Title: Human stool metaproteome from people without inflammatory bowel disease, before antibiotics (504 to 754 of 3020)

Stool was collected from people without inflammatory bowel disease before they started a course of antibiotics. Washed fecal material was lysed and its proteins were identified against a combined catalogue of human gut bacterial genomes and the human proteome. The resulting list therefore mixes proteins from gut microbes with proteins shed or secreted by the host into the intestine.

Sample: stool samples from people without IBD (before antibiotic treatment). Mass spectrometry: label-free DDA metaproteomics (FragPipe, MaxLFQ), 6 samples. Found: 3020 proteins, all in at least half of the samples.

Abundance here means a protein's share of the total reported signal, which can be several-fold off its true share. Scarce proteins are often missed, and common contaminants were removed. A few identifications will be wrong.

gene or accession	description	abundance (%)	found in
MGYG000045545_02566	Triosephosphate isomerase	0.033	4/6
MGYG000237674_00793	Lactose-binding protein	0.033	4/6
MGYG000007848_00088	NADP-specific glutamate dehydrogenase	0.033	5/6
MGYG000114554_00372	Phosphoglycerate kinase	0.033	4/6
MGYG000239493_00125	Caffeyl-CoA reductase-Etf complex subunit CarE	0.033	5/6
MGYG000176070_01629	Phosphate acetyltransferase	0.033	6/6
MGYG000012571_02041	hypothetical protein	0.032	5/6
MGYG000008354_00244	hypothetical protein	0.032	4/6
MGYG000001186_00585	Chaperone protein DnaK	0.032	4/6
MGYG000112237_01741	NAD-specific glutamate dehydrogenase	0.032	6/6
MGYG000000574_03401	Propanediol utilization protein PduA	0.032	5/6
MGYG000124976_00403	hypothetical protein	0.032	5/6
MGYG000003153_00590	Glyceraldehyde-3-phosphate dehydrogenase	0.032	4/6
MGYG000005134_01979	Fructose-bisphosphate aldolase	0.032	5/6
MGYG000141152_01072	Elongation factor Ts	0.032	4/6
MGYG000117336_02079	hypothetical protein	0.032	4/6
MGYG000067397_00721	Elongation factor G	0.032	5/6
VDAC1	Non-selective voltage-gated ion channel VDAC1	0.032	6/6
MGYG000022641_00435	hypothetical protein	0.032	5/6
MGYG000251755_01694	Reverse rubrerythrin-2	0.032	4/6
ALDOA	Fructose-bisphosphate aldolase A	0.031	6/6
MGYG000076607_00682	Glycogen synthase	0.031	5/6
MGYG000037897_00420	4-hydroxy-3-methylbut-2-enyl diphosphate reductase	0.031	6/6
MGYG000129306_01070	Cysteine synthase	0.031	6/6
MGYG000218236_01547	hypothetical protein	0.031	5/6
MGYG000037407_01149	Ketol-acid reductoisomerase (NAD(+))	0.031	6/6
MGYG000246100_01617	Elongation factor Tu	0.031	3/6
MGYG000215539_01982	Crotonobetainyl-CoA dehydrogenase	0.031	6/6
MGYG000043254_01882	Ketol-acid reductoisomerase (NAD(+))	0.031	4/6
MGYG000005148_00982	L-fucose isomerase	0.031	6/6
MGYG000043519_00024	hypothetical protein	0.031	5/6
MGYG000045908_01167	4-hydroxybenzoyl-CoA reductase subunit alpha	0.031	6/6
MGYG000010554_01212	hypothetical protein	0.031	5/6
MGYG000073432_00082	Elongation factor Tu	0.031	5/6
MGYG000068176_01394	hypothetical protein	0.031	3/6
MGYG000024822_02692	hypothetical protein	0.031	4/6
MGYG000021539_00451	Adenylosuccinate synthetase	0.031	6/6
MGYG000095777_01871	Fructose-bisphosphate aldolase	0.031	4/6
MGYG000107430_01683	hypothetical protein	0.03	5/6
MGYG000243759_01156	3-hydroxybutyryl-CoA dehydrogenase	0.03	5/6
MGYG000147825_01016	Elongation factor G	0.03	6/6
MGYG000026324_00332	hypothetical protein	0.03	6/6
MGYG000003938_02341	Glucose/galactose-binding lipoprotein	0.03	3/6
MGYG000125511_00291	Bifunctional PGK/TIM	0.03	5/6
MGYG000013648_01530	3-phenylpropionate-dihydrodiol/cinnamic acid-dihydrodiol dehydrogenase	0.03	6/6
MGYG000152657_00104	Ketol-acid reductoisomerase (NADP(+))	0.03	6/6
MGYG000270924_00664	Bifunctional PGK/TIM	0.03	5/6
MGYG000121480_01699	hypothetical protein	0.03	6/6
MGAM	Maltase-glucoamylase	0.03	6/6
MGYG000025596_01664	Carbon monoxide dehydrogenase 1	0.03	5/6
MGYG000061559_01050	Pyruvate, phosphate dikinase	0.03	6/6
MGYG000061914_01201	Membrane lipoprotein TmpC	0.03	3/6
MGYG000007831_02541	Chaperone protein DnaK	0.03	5/6
MGYG000111732_01335	Lactose-binding protein	0.03	4/6
IGHG1	Immunoglobulin heavy constant gamma 1	0.03	4/6
MGYG000014596_00990	Cyclodextrin-binding protein	0.029	5/6
MGYG000007086_01762	hypothetical protein	0.029	6/6
MGYG000207125_00576	Trifunctional nucleotide phosphoesterase protein YfkN	0.029	6/6
MGYG000130740_00065	Glyceraldehyde-3-phosphate dehydrogenase	0.029	5/6
MGYG000021275_01180	Autoinducer 2-binding protein LsrB	0.029	5/6
MGYG000202054_01538	Elongation factor Tu	0.029	6/6
MGYG000008540_02911	hypothetical protein	0.029	4/6
MGYG000279484_03408	NADP-specific glutamate dehydrogenase	0.029	6/6
MGYG000138860_00069	hypothetical protein	0.029	5/6
MGYG000044657_02439	Glucose/galactose-binding lipoprotein	0.029	5/6
MGYG000018706_01549	Bifunctional purine biosynthesis protein PurH	0.029	4/6
MGYG000007289_02085	Trans-2-decenoyl-[acyl-carrier-protein] isomerase	0.029	6/6
MGYG000022816_01476	Acetyl-CoA acetyltransferase	0.029	4/6
MGYG000235072_02983	L-arabinose isomerase	0.029	6/6
MGYG000150946_01504	Phosphoenolpyruvate carboxykinase (ATP)	0.029	5/6
SERPINC1	Antithrombin-III	0.029	6/6
AZGP1	Zinc-alpha-2-glycoprotein	0.029	6/6
MGYG000115616_00830	Elongation factor G	0.029	5/6
MGYG000182477_00597	Lactose-binding protein	0.029	4/6
MGYG000276929_00733	Xylulose-5-phosphate/fructose-6-phosphate phosphoketolase	0.029	6/6
MGYG000013724_01321	Pyruvate, phosphate dikinase	0.029	4/6
MGYG000008796_01686	hypothetical protein	0.029	5/6
MGYG000212190_00392	hypothetical protein	0.028	5/6
MGYG000035402_00831	D-galactose-binding periplasmic protein	0.028	5/6
MGYG000176724_00118	Ketol-acid reductoisomerase (NADP(+))	0.028	6/6
MGYG000246453_01714	Phosphoserine aminotransferase	0.028	5/6
MGYG000151835_00860	hypothetical protein	0.028	5/6
MGYG000010486_01715	hypothetical protein	0.028	3/6
MGYG000230358_00476	Elongation factor Tu	0.028	3/6
MGYG000022097_00815	hypothetical protein	0.028	5/6
ANXA4	Annexin A4	0.028	5/6
MGYG000150866_00982	hypothetical protein	0.028	6/6
MGYG000008502_00012	hypothetical protein	0.028	4/6
MGYG000195633_04619	hypothetical protein	0.028	5/6
MGYG000051519_00357	hypothetical protein	0.028	6/6
MGYG000229307_00459	hypothetical protein	0.028	4/6
IGKV2D-24	Probable non-functional immunoglobulin kappa variable 2D-24	0.028	3/6
MGYG000089259_00076	hypothetical protein	0.028	5/6
MGYG000009558_01077	hypothetical protein	0.028	5/6
A2M	Alpha-2-macroglobulin	0.028	6/6
MGYG000279159_01777	hypothetical protein	0.028	5/6
MGYG000267140_01306	Triosephosphate isomerase	0.028	5/6
MGYG000016730_01606	60 kDa chaperonin	0.028	5/6
ALB	Albumin	0.028	6/6
MGYG000261324_00206	hypothetical protein	0.028	5/6
MGYG000000378_01670	4-hydroxybutyryl-CoA dehydratase/vinylacetyl-CoA-Delta-isomerase	0.028	5/6
MGYG000054130_00868	2,3-bisphosphoglycerate-independent phosphoglycerate mutase	0.028	6/6
MGYG000040689_02165	Elongation factor G	0.028	4/6
MGYG000160165_01406	Phosphoglycerate kinase	0.027	5/6
MGYG000022470_02912	D/L-lactic acid transporter	0.027	3/6
MGYG000009821_00999	Elongation factor G	0.027	4/6
MGYG000054087_01675	2,3-bisphosphoglycerate-independent phosphoglycerate mutase	0.027	5/6
MGYG000009213_00947	Acetate kinase	0.027	6/6
MGYG000215214_01429	Elongation factor Tu	0.027	5/6
MGYG000192916_00202	hypothetical protein	0.027	6/6
MGYG000028380_01820	Aspartate carbamoyltransferase	0.027	6/6
MGYG000163228_00815	Ribose import binding protein RbsB	0.027	5/6
MGYG000005637_00991	Chaperone protein DnaK	0.027	5/6
MGYG000106598_01962	Elongation factor Tu-A	0.027	3/6
MGYG000147711_00381	hypothetical protein	0.027	5/6
MGYG000261374_01844	Polyribonucleotide nucleotidyltransferase	0.027	5/6
MGYG000280646_00510	NAD-specific glutamate dehydrogenase	0.027	4/6
MGYG000058284_00948	3-isopropylmalate dehydratase large subunit	0.027	5/6
MGYG000009449_00292	(R)-2-hydroxyisocaproyl-CoA dehydratase beta subunit	0.027	5/6
MGYG000072005_01175	Formate acetyltransferase	0.027	5/6
MGYG000031962_02016	hypothetical protein	0.027	3/6
MGYG000022360_00393	hypothetical protein	0.027	3/6
MGYG000188963_00677	Acyl-CoA dehydrogenase, short-chain specific	0.027	6/6
MGYG000257131_01211	Multiple sugar-binding periplasmic receptor ChvE	0.027	4/6
MGYG000224145_01403	Carbon monoxide dehydrogenase 1	0.026	6/6
MGYG000137166_01442	hypothetical protein	0.026	3/6
MGYG000209772_01767	5-dehydro-2-deoxygluconokinase	0.026	5/6
MGYG000191178_00144	HTH-type transcriptional repressor PurR	0.026	5/6
MGYG000182916_02237	Elongation factor Tu	0.026	4/6
MGYG000088297_00423	DNA-directed RNA polymerase subunit beta	0.026	6/6
MGYG000138194_00740	Chaperone protein DnaK	0.026	4/6
MGYG000117678_00178	Ketol-acid reductoisomerase (NADP(+))	0.026	5/6
MGYG000044794_01037	Polyribonucleotide nucleotidyltransferase	0.026	5/6
MGYG000041824_00696	hypothetical protein	0.026	4/6
MGYG000072920_01208	4-O-beta-D-mannosyl-D-glucose phosphorylase	0.026	5/6
MGYG000009685_00793	hypothetical protein	0.026	6/6
MGYG000107038_00528	Phosphoserine aminotransferase	0.026	6/6
MGYG000036387_00511	Pyruvate kinase	0.026	4/6
MGYG000001231_00024	30S ribosomal protein S1	0.026	4/6
MGYG000033997_00053	Acetate kinase	0.026	5/6
MGYG000270581_00280	Glycine/sarcosine/betaine reductase complex component C subunit beta	0.026	5/6
MGYG000272636_00158	Glucose-6-phosphate isomerase	0.026	3/6
MGYG000182692_00968	2,3-bisphosphoglycerate-independent phosphoglycerate mutase	0.026	5/6
SMR3B	Submaxillary gland androgen-regulated protein 3B	0.025	3/6
MGYG000100897_00104	Phosphoglycerate kinase	0.025	5/6
MGYG000006772_02285	hypothetical protein	0.025	4/6
MGYG000172426_01436	hypothetical protein	0.025	5/6
MGYG000269683_01332	hypothetical protein	0.025	3/6
MGYG000074077_01748	Bifunctional purine biosynthesis protein PurH	0.025	5/6
MGYG000174571_01363	Acetyl-CoA acetyltransferase	0.025	6/6
MGYG000224760_02101	hypothetical protein	0.025	3/6
CLCA4	Calcium-activated chloride channel regulator 4	0.025	6/6
VDAC2	Non-selective voltage-gated ion channel VDAC2	0.025	6/6
MGYG000227317_00302	Sulfofructose kinase	0.025	4/6
MGYG000191024_00637	Chaperone protein DnaK	0.025	4/6
MGYG000010560_02317	30S ribosomal protein S9	0.025	4/6
MGYG000284843_00275	TonB-dependent receptor SusC	0.025	6/6
MGYG000027359_00965	Phosphoglycerate kinase	0.025	5/6
MGYG000021461_01061	Bifunctional protein FolD protein	0.025	6/6
MGYG000075853_01469	2-oxoglutarate carboxylase large subunit	0.025	5/6
IGHV4-34	Immunoglobulin heavy variable 4-34	0.025	3/6
MGYG000145236_01296	Fumarate reductase flavoprotein subunit	0.025	4/6
MGYG000011895_00455	Inosine-5'-monophosphate dehydrogenase	0.025	6/6
MGYG000207638_00594	hypothetical protein	0.025	5/6
MGYG000018645_01970	hypothetical protein	0.025	5/6
MGYG000154320_00586	Flagellin	0.025	5/6
MGYG000287638_00343	Glyceraldehyde-3-phosphate dehydrogenase	0.025	4/6
MGYG000009127_00681	hypothetical protein	0.025	5/6
MGYG000287414_00434	hypothetical protein	0.025	3/6
MGYG000010835_01383	Ketol-acid reductoisomerase (NAD(+))	0.024	5/6
MGYG000013151_01173	Acyl-CoA dehydrogenase, short-chain specific	0.024	4/6
MGYG000088529_00697	NADP-specific glutamate dehydrogenase	0.024	3/6
MGYG000183191_01407	NAD(P)-specific glutamate dehydrogenase	0.024	5/6
MGYG000001601_00345	Formate--tetrahydrofolate ligase	0.024	3/6
CKMT1A	Creatine kinase U-type, mitochondrial	0.024	6/6
MGYG000274733_02180	tRNA-specific 2-thiouridylase MnmA	0.024	5/6
MGYG000005747_00819	NAD-specific glutamate dehydrogenase	0.024	4/6
MGYG000030961_01291	O-acetylserine sulfhydrylase	0.024	5/6
MGYG000009074_00190	Acyl-CoA dehydrogenase, short-chain specific	0.024	3/6
MGYG000024206_00692	putative protein	0.024	5/6
CLPS	Colipase	0.024	6/6
MGYG000046107_00287	hypothetical protein	0.024	5/6
MGYG000010315_00054	Polyribonucleotide nucleotidyltransferase	0.024	5/6
MGYG000261428_00322	30S ribosomal protein S1	0.024	5/6
MGYG000188923_01422	Pyruvate synthase	0.024	5/6
MGYG000099128_00613	Hydroxylamine reductase	0.024	5/6
MGYG000014960_01242	Glutamine synthetase	0.024	5/6
MGYG000106688_01930	hypothetical protein	0.024	5/6
MGYG000095149_02732	hypothetical protein	0.024	3/6
MGYG000223809_01593	1,3-beta-galactosyl-N-acetylhexosamine phosphorylase	0.024	5/6
MGYG000244955_01931	Acetylornithine/succinyldiaminopimelate aminotransferase	0.024	6/6
MGYG000152908_00170	hypothetical protein	0.024	5/6
MGYG000064994_00814	60 kDa chaperonin	0.024	3/6
FTH1	Ferritin heavy chain	0.023	6/6
MEP1B	Meprin A subunit beta	0.023	4/6
MGYG000012416_00221	Acyl-CoA dehydrogenase	0.023	3/6
MGYG000207226_00464	Oligopeptide-binding protein SarA	0.023	4/6
MGYG000091720_00361	Putative thiazole biosynthetic enzyme	0.023	6/6
MGYG000148699_00189	hypothetical protein	0.023	5/6
MGYG000137866_00574	Reverse rubrerythrin-1	0.023	5/6
MGYG000052166_00288	Methylmalonyl-CoA mutase large subunit	0.023	3/6
MGYG000104547_00934	phosphoketolase	0.023	6/6
MGYG000029491_01496	Malate dehydrogenase	0.023	4/6
MGYG000243384_00056	Arginine deiminase	0.023	4/6
MGYG000002693_01978	Acyl-CoA dehydrogenase, short-chain specific	0.023	4/6
MGYG000052387_00825	Orotate phosphoribosyltransferase	0.023	5/6
MGYG000071366_01238	Elongation factor Tu	0.023	4/6
MGYG000211882_01623	Phosphate acetyltransferase	0.023	6/6
MGYG000276343_00836	hypothetical protein	0.023	3/6
MGYG000016962_00500	Fructose-bisphosphate aldolase	0.023	5/6
MGYG000249443_00590	hypothetical protein	0.023	4/6
MGYG000000034_01970	30S ribosomal protein S3	0.023	3/6
MGYG000043390_00098	Phosphoglycerate kinase	0.023	4/6
MGYG000147631_00594	50S ribosomal protein L22	0.023	5/6
MGYG000036955_01631	60 kDa chaperonin	0.023	5/6
MGYG000017441_01200	ATP-dependent 6-phosphofructokinase	0.023	4/6
MGYG000030929_00177	hypothetical protein	0.023	4/6
MGYG000011648_00496	DNA-directed RNA polymerase subunit alpha	0.023	5/6
MGYG000062538_01450	hypothetical protein	0.023	4/6
MGYG000048724_01133	60 kDa chaperonin	0.023	4/6
MGYG000060490_00213	Ornithine carbamoyltransferase	0.023	5/6
MGYG000112030_00852	NADP-specific glutamate dehydrogenase	0.023	4/6
MGYG000003210_01583	NAD-specific glutamate dehydrogenase	0.023	5/6
MGYG000194417_02536	hypothetical protein	0.023	5/6
MGYG000093501_02818	Malate dehydrogenase	0.022	4/6
MGYG000024517_00900	Elongation factor G	0.022	6/6
MGYG000189986_01295	Cysteine synthase	0.022	6/6
MGYG000269277_02540	Uronate isomerase	0.022	5/6
MGYG000013249_01560	Diflavin flavoprotein A 1	0.022	6/6
MGYG000269372_00474	30S ribosomal protein S11	0.022	4/6
LCN2	Neutrophil gelatinase-associated lipocalin	0.022	5/6
MGYG000233830_03681	Bacterial non-heme ferritin	0.022	4/6
MGYG000209580_01454	hypothetical protein	0.022	5/6
MGYG000096447_00313	Phosphate acetyltransferase	0.022	6/6
MGYG000120292_00995	NAD-specific glutamate dehydrogenase	0.022	6/6
MGYG000224015_01534	Polyribonucleotide nucleotidyltransferase	0.022	4/6
MGYG000006537_00776	L-arabinose isomerase	0.022	5/6
MGYG000197126_01732	Glucose-6-phosphate isomerase	0.022	4/6
MGYG000146219_00956	Phosphoribosylamine--glycine ligase	0.022	5/6
MGYG000018769_01041	L-fucose mutarotase	0.022	4/6
MGYG000184452_00517	Chaperone protein DnaK	0.022	5/6
MGYG000124267_00360	Glycerol kinase	0.022	5/6
IGHV3OR16-12	Immunoglobulin heavy variable 3/OR16-12 (non-functional)	0.022	3/6
MGYG000068560_00263	Phosphoserine aminotransferase	0.022	4/6
MGYG000264628_00596	L-arabinose isomerase	0.022	6/6
MGYG000173345_00551	Aldehyde-alcohol dehydrogenase	0.022	5/6
MGYG000006435_01505	Acetate kinase	0.022	6/6
MGYG000165693_02297	hypothetical protein	0.022	6/6
PYGM	Glycogen phosphorylase, muscle form	0.022	6/6
MGYG000005544_00609	Phosphoenolpyruvate carboxykinase (ATP)	0.022	5/6
MGYG000158164_00531	Ferredoxin--NADP reductase	0.022	5/6